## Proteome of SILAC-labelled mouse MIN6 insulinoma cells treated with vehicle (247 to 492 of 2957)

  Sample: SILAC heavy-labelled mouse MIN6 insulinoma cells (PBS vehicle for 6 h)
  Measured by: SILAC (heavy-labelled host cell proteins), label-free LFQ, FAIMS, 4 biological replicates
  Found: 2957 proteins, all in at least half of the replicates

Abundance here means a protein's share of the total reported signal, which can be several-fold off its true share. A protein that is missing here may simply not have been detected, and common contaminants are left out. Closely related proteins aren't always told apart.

Symbol	Name	Share (ppm)	Found in
Cstb	Cystatin-B	720	4/4
Oat	Ornithine aminotransferase, mitochondrial	710	4/4
Eif3e	Eukaryotic translation initiation factor 3 subunit E	710	4/4
Atp5mg	ATP synthase F(0) complex subunit g, mitochondrial	710	4/4
Etfb	Electron transfer flavoprotein subunit beta	710	4/4
Eif3a	Eukaryotic translation initiation factor 3 subunit A	710	4/4
Ptges3	Prostaglandin E synthase 3	710	4/4
Aars1	Alanine--tRNA ligase, cytoplasmic	710	4/4
Atp6v0d1	V-type proton ATPase subunit d 1	710	4/4
Cand1	Cullin-associated NEDD8-dissociated protein 1	700	4/4
Phgdh	D-3-phosphoglycerate dehydrogenase	700	4/4
Rpl7a	Large ribosomal subunit protein eL8	690	4/4
Gars1	Glycine--tRNA ligase	690	4/4
Ergic1	Endoplasmic reticulum-Golgi intermediate compartment protein 1	690	4/4
Rpl13	Large ribosomal subunit protein eL13	690	4/4
Oxct1	Succinyl-CoA:3-ketoacid coenzyme A transferase 1, mitochondrial	690	4/4
Iars1	Isoleucine--tRNA ligase, cytoplasmic	680	4/4
Psmd2	26S proteasome non-ATPase regulatory subunit 2	680	4/4
Glg1	Golgi apparatus protein 1	680	4/4
Cyb5b	Cytochrome b5 type B	680	4/4
Pfn1	Profilin-1	680	4/4
Uqcrc1	Cytochrome b-c1 complex subunit 1, mitochondrial	670	4/4
Uap1l1	UDP-N-acetylhexosamine pyrophosphorylase-like protein 1	670	4/4
Atp2a3	Sarcoplasmic/endoplasmic reticulum calcium ATPase 3	670	4/4
Psma3	Proteasome subunit alpha type-3	670	4/4
Rps13	Small ribosomal subunit protein uS15	670	3/4
Cnpy2	Protein canopy homolog 2	660	4/4
Rpl10/Rpl10l	Large ribosomal subunit protein uL16	650	4/4
Rtcb	RNA-splicing ligase RtcB homolog	650	4/4
Rbm3	RNA-binding protein 3	650	4/4
Myl6	Myosin light polypeptide 6	640	4/4
Dars1	Aspartate--tRNA ligase, cytoplasmic	640	4/4
Txndc5	Thioredoxin domain-containing protein 5	640	4/4
Snrnp200	U5 small nuclear ribonucleoprotein 200 kDa helicase	640	4/4
Rps19	Small ribosomal subunit protein eS19	640	4/4
Psmb5	Proteasome subunit beta type-5	640	4/4
Rbbp7	Histone-binding protein RBBP7	630	4/4
Psat1	Phosphoserine aminotransferase	630	4/4
Ctsb	Cathepsin B	630	4/4
Por	NADPH--cytochrome P450 reductase	630	4/4
Ptbp1	Polypyrimidine tract-binding protein 1	630	4/4
Copb2	Coatomer subunit beta'	630	4/4
H1-0	Histone H1.0	620	4/4
Rhoa/Rhoc	Transforming protein RhoA	620	4/4
Hnrnpc	Heterogeneous nuclear ribonucleoproteins C1/C2	620	4/4
Rps7	Small ribosomal subunit protein eS7	620	4/4
Pebp1	Phosphatidylethanolamine-binding protein 1	610	4/4
Atp6v1e1	V-type proton ATPase subunit E 1	610	4/4
Rpl5	Large ribosomal subunit protein uL18	600	4/4
Hnrnpr	Heterogeneous nuclear ribonucleoprotein Q	600	4/4
Akr1b1	Aldo-keto reductase family 1 member B1	600	4/4
Ppp2r1a	Serine/threonine-protein phosphatase 2A 65 kDa regulatory subunit A alpha isoform	600	4/4
Uqcr10	Cytochrome b-c1 complex subunit 9	600	4/4
Pitrm1	Presequence protease, mitochondrial	590	4/4
Sptbn1	Spectrin beta chain, non-erythrocytic 1	590	4/4
Nans	N-acetylneuraminate-9-phosphate synthase	590	4/4
Eif3c	Eukaryotic translation initiation factor 3 subunit C	590	4/4
Rpl8	Large ribosomal subunit protein uL2	590	4/4
Rpl24	Large ribosomal subunit protein eL24	590	4/4
Psmd11	26S proteasome non-ATPase regulatory subunit 11	580	4/4
Eef1b	Elongation factor 1-beta	580	4/4
Matr3	Matrin-3	580	4/4
Pcsk1	Neuroendocrine convertase 1	580	4/4
Rab7a	Ras-related protein Rab-7a	580	4/4
Hmgb2	High mobility group protein B2	570	4/4
Lrpprc	Leucine-rich PPR motif-containing protein, mitochondrial	570	4/4
Lonp1	Lon protease homolog, mitochondrial	570	4/4
Kpnb1	Importin subunit beta-1	560	4/4
Hnrnpd	Heterogeneous nuclear ribonucleoprotein D0	560	4/4
Pfkp	ATP-dependent 6-phosphofructokinase, platelet type	560	4/4
Dhrs4	Dehydrogenase/reductase SDR family member 4	560	4/4
Msn	Moesin	550	4/4
Impdh2	Inosine-5'-monophosphate dehydrogenase 2	550	4/4
Esyt1	Extended synaptotagmin-1	550	4/4
Idh3b	Isocitrate dehydrogenase	550	4/4
Rpl15	Large ribosomal subunit protein eL15	550	4/4
Reep5	Receptor expression-enhancing protein 5	550	4/4
Tmed4	Transmembrane emp24 domain-containing protein 4	550	4/4
Slc3a2	Amino acid transporter heavy chain SLC3A2	550	4/4
Tmx1	Thioredoxin-related transmembrane protein 1	550	4/4
Eif4g1	Eukaryotic translation initiation factor 4 gamma 1	550	4/4
Nudt5	ADP-sugar pyrophosphatase	550	4/4
Cs	Citrate synthase, mitochondrial	540	4/4
Creld2	Protein disulfide isomerase Creld2	540	4/4
Igf2r	Cation-independent mannose-6-phosphate receptor	540	4/4
Lmnb1	Lamin-B1	540	4/4
Dctn1	Dynactin subunit 1	540	4/4
Pgm1	Phosphoglucomutase-1	530	4/4
Taldo1	Transaldolase	530	4/4
Ndufs2	NADH dehydrogenase [ubiquinone] iron-sulfur protein 2, mitochondrial	530	4/4
Abcc8	ATP-binding cassette sub-family C member 8	530	4/4
Tm9sf3	Transmembrane 9 superfamily member 3	530	4/4
Fbl	rRNA 2'-O-methyltransferase fibrillarin	530	4/4
Eif3f	Eukaryotic translation initiation factor 3 subunit F	520	4/4
Sec22b	Vesicle-trafficking protein SEC22b	520	4/4
Akr1c13	Aldo-keto reductase family 1 member C13	520	4/4
Sacm1l	Phosphatidylinositol-3-phosphatase SAC1	520	4/4
Myo5a	Unconventional myosin-Va	520	4/4
Dld	Dihydrolipoyl dehydrogenase, mitochondrial	520	4/4
Rtn4	Reticulon-4	520	4/4
Grn	Progranulin	510	4/4
Hnrnpab	Heterogeneous nuclear ribonucleoprotein A/B	510	4/4
Tpm3	Tropomyosin alpha-3 chain	500	4/4
Acadl	Long-chain specific acyl-CoA dehydrogenase, mitochondrial	500	4/4
Gnas	Guanine nucleotide-binding protein G(s) subunit alpha isoforms XLas	500	4/4
Prpf8	Pre-mRNA-processing-splicing factor 8	500	4/4
Ssb	Lupus La protein homolog	490	4/4
Hspa4	Heat shock 70 kDa protein 4	490	4/4
Sec31a	Protein transport protein Sec31A	490	4/4
Nucb1	Nucleobindin-1	480	4/4
Mia3	Transport and Golgi organization protein 1 homolog	480	4/4
Ipo5	Importin-5	480	4/4
Eif3h	Eukaryotic translation initiation factor 3 subunit H	480	4/4
Atp6v1h	V-type proton ATPase subunit H	480	4/4
Chgb	Secretogranin-1	480	4/4
Smc4	Structural maintenance of chromosomes protein 4	480	4/4
Epb41l3	Band 4.1-like protein 3	470	4/4
Hadh	Hydroxyacyl-coenzyme A dehydrogenase, mitochondrial	470	4/4
Srp68	Signal recognition particle subunit SRP68	470	4/4
Thrap3	Thyroid hormone receptor-associated protein 3	470	4/4
Mthfd1l	Monofunctional C1-tetrahydrofolate synthase, mitochondrial	470	4/4
Mthfd1	C-1-tetrahydrofolate synthase, cytoplasmic	470	4/4
Kif5b	Kinesin-1 heavy chain	470	4/4
Sdhb	Succinate dehydrogenase [ubiquinone] iron-sulfur subunit, mitochondrial	470	4/4
Rpn2	Dolichyl-diphosphooligosaccharide--protein glycosyltransferase subunit 2	460	4/4
Srsf6	Serine/arginine-rich splicing factor 6	460	4/4
Gmds	GDP-mannose 4,6 dehydratase	460	4/4
Eif3i	Eukaryotic translation initiation factor 3 subunit I	460	4/4
Scfd1	Sec1 family domain-containing protein 1	460	4/4
Set	Protein SET	450	4/4
Usp9x	Ubiquitin carboxyl-terminal hydrolase 9X	450	4/4
Hnrnpl	Heterogeneous nuclear ribonucleoprotein L	450	4/4
Tln1	Talin-1	450	4/4
Ctsa	Lysosomal protective protein	450	4/4
Ap2a1	AP-2 complex subunit alpha-1	450	4/4
Gdi1	Rab GDP dissociation inhibitor alpha	440	4/4
Cse1l	Exportin-2	440	4/4
Cct4	T-complex protein 1 subunit delta	430	4/4
Hadhb	Trifunctional enzyme subunit beta, mitochondrial	430	4/4
Banf1	Barrier-to-autointegration factor	430	4/4
Dnajc10	DnaJ homolog subfamily C member 10	430	4/4
Fh	Fumarate hydratase, mitochondrial	430	4/4
Cox6b1	Cytochrome c oxidase subunit 6B1	430	4/4
Srsf1	Serine/arginine-rich splicing factor 1	430	4/4
Vapa	Vesicle-associated membrane protein-associated protein A	430	4/4
Sdf2l1	Stromal cell-derived factor 2-like protein 1	430	4/4
Rps8	Small ribosomal subunit protein eS8	430	4/4
Ncln	BOS complex subunit NCLN	420	4/4
Rab5c	Ras-related protein Rab-5C	420	4/4
Rps11	Small ribosomal subunit protein uS17	420	4/4
Rars1	Arginine--tRNA ligase, cytoplasmic	420	4/4
Srsf3	Serine/arginine-rich splicing factor 3	420	4/4
Psmd1	26S proteasome non-ATPase regulatory subunit 1	420	4/4
Eif3l	Eukaryotic translation initiation factor 3 subunit L	420	4/4
Prpf19	Pre-mRNA-processing factor 19	420	4/4
Fkbp4	Peptidyl-prolyl cis-trans isomerase FKBP4	420	4/4
Dnaja1	DnaJ homolog subfamily A member 1	420	4/4
Pycr1	Pyrroline-5-carboxylate reductase 1, mitochondrial	410	4/4
Atl3	Atlastin-3	410	4/4
Ddb1	DNA damage-binding protein 1	410	4/4
Pdxdc1	Pyridoxal-dependent decarboxylase domain-containing protein 1	410	4/4
Tpm4	Tropomyosin alpha-4 chain	410	4/4
Rps14	Small ribosomal subunit protein uS11	410	4/4
Rps25	Small ribosomal subunit protein eS25	410	4/4
Lars1	Leucine--tRNA ligase, cytoplasmic	410	4/4
Eif5a/Eif5a2	Eukaryotic translation initiation factor 5A-1	410	4/4
Eif5	Eukaryotic translation initiation factor 5	410	4/4
Ivd	Isovaleryl-CoA dehydrogenase, mitochondrial	400	4/4
Syp	Synaptophysin	400	4/4
Idh3g	Isocitrate dehydrogenase [NAD] subunit gamma 1, mitochondrial	400	4/4
Psma1	Proteasome subunit alpha type-1	400	4/4
Dync1li1	Cytoplasmic dynein 1 light intermediate chain 1	400	4/4
Rap1b/Rap1a	Ras-related protein Rap-1b	400	4/4
Capza2	F-actin-capping protein subunit alpha-2	400	4/4
Sec23b	Protein transport protein Sec23B	400	4/4
Fkbp11	Peptidyl-prolyl cis-trans isomerase FKBP11	400	4/4
Prdx3	Thioredoxin-dependent peroxide reductase, mitochondrial	400	4/4
Ndufa9	NADH dehydrogenase [ubiquinone] 1 alpha subcomplex subunit 9, mitochondrial	400	4/4
Prdx5	Peroxiredoxin-5, mitochondrial	390	4/4
Hsph1	Heat shock protein 105 kDa	390	4/4
Ogdhl	2-oxoglutarate dehydrogenase-like, mitochondrial	390	4/4
Cpt2	Carnitine O-palmitoyltransferase 2, mitochondrial	390	4/4
Hprt1	Hypoxanthine-guanine phosphoribosyltransferase	390	4/4
Farsb	Phenylalanine--tRNA ligase beta subunit	390	4/4
Eif3b	Eukaryotic translation initiation factor 3 subunit B	380	4/4
Smarcc2	SWI/SNF complex subunit SMARCC2	380	4/4
Cox5b	Cytochrome c oxidase subunit 5B, mitochondrial	380	3/4
Arhgap1	Rho GTPase-activating protein 1	380	4/4
Gng12	Guanine nucleotide-binding protein G(I)/G(S)/G(O) subunit gamma-12	380	4/4
Ncapd2	Condensin complex subunit 1	380	4/4
Bpnt2	Golgi-resident adenosine 3',5'-bisphosphate 3'-phosphatase	380	4/4
Slc25a12	Electrogenic aspartate/glutamate antiporter SLC25A12, mitochondrial	380	4/4
Psmc6	26S proteasome regulatory subunit 10B	380	4/4
Psmd13	26S proteasome non-ATPase regulatory subunit 13	370	4/4
Serbp1	SERPINE1 mRNA-binding protein 1	370	4/4
Sfxn1	Sideroflexin-1	370	4/4
Gstm1	Glutathione S-transferase Mu 1	370	4/4
Ndufb7	NADH dehydrogenase [ubiquinone] 1 beta subcomplex subunit 7	370	4/4
Gns	N-acetylglucosamine-6-sulfatase	370	4/4
Cnbp	CCHC-type zinc finger nucleic acid binding protein	360	4/4
Hnrnpf	Heterogeneous nuclear ribonucleoprotein F	360	4/4
Arpc2	Actin-related protein 2/3 complex subunit 2	360	4/4
Ctsd	Cathepsin D	360	4/4
Ndufa13	NADH dehydrogenase [ubiquinone] 1 alpha subcomplex subunit 13	360	3/4
Rab11b/Rab11a	Ras-related protein Rab-11B	360	4/4
Pdcd6ip	Programmed cell death 6-interacting protein	360	4/4
Hagh	Hydroxyacylglutathione hydrolase, mitochondrial	360	4/4
Acadvl	Very long-chain specific acyl-CoA dehydrogenase, mitochondrial	360	4/4
Vps35	Vacuolar protein sorting-associated protein 35	360	4/4
Rps28	Small ribosomal subunit protein eS28	360	4/4
Rps5	Small ribosomal subunit protein uS7	360	4/4
Ddx17	Probable ATP-dependent RNA helicase DDX17	360	4/4
Ubr4	E3 ubiquitin-protein ligase UBR4	350	4/4
Tardbp	TAR DNA-binding protein 43	350	4/4
Ap2b1	AP-2 complex subunit beta	350	4/4
Wdr1	WD repeat-containing protein 1	350	4/4
Lamp1	Lysosome-associated membrane glycoprotein 1	350	4/4
Nt5c3a	Cytosolic 5'-nucleotidase 3A	350	4/4
Ndufs3	NADH dehydrogenase [ubiquinone] iron-sulfur protein 3, mitochondrial	350	4/4
Srsf7	Serine/arginine-rich splicing factor 7	350	4/4
Tagln2	Transgelin-2	350	4/4
Rps21	Small ribosomal subunit protein eS21	350	4/4
Surf4	Surfeit locus protein 4	350	4/4
Vps29	Vacuolar protein sorting-associated protein 29	350	4/4
Pdha1	Pyruvate dehydrogenase E1 component subunit alpha, somatic form, mitochondrial	350	4/4
Pgrmc2	Membrane-associated progesterone receptor component 2	350	4/4
Stt3a	Dolichyl-diphosphooligosaccharide--protein glycosyltransferase subunit STT3A	340	4/4
Psmb6	Proteasome subunit beta type-6	340	4/4
Rpl9	Large ribosomal subunit protein uL6	340	4/4
Cars1	Cysteine--tRNA ligase, cytoplasmic	340	4/4
Tubb6	Tubulin beta-6 chain	340	4/4
Wars1	Tryptophan--tRNA ligase, cytoplasmic	340	4/4
Scly	Selenocysteine lyase	340	4/4
Npepps	Puromycin-sensitive aminopeptidase	340	4/4
Smc2	Structural maintenance of chromosomes protein 2	340	4/4
Rab14	Ras-related protein Rab-14	340	4/4
Gstp1/Gstp2	Glutathione S-transferase P 1	330	4/4
Blmh	Bleomycin hydrolase	330	4/4
Sucla2	Succinate--CoA ligase [ADP-forming] subunit beta, mitochondrial	330	4/4
Ywhab	14-3-3 protein beta/alpha	330	4/4
Fen1	Flap endonuclease 1	330	4/4
Esd	S-formylglutathione hydrolase	330	4/4
Myl9	Myosin regulatory light polypeptide 9	330	4/4
Txnl1	Thioredoxin-like protein 1	330	4/4
Acot9/Acot10	Acyl-coenzyme A thioesterase 9, mitochondrial	330	4/4
Myh10	Myosin-10	330	4/4